## Macaca fascicularis TRAPPC3 (Trafficking protein particle complex subunit) [G7NTI2]

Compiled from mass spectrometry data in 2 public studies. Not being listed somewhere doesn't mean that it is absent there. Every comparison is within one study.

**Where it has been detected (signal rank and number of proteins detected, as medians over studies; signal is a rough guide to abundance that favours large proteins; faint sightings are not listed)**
* cerebral cortex [rank 1800 of 5300 (1 study)]
* spinal cord [rank 1800 of 5200 (1 study)]

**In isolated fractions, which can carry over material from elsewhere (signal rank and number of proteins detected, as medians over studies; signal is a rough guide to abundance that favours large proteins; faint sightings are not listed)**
* cerebral cortex, synaptosomes [rank 1400 of 7900 (1 study)]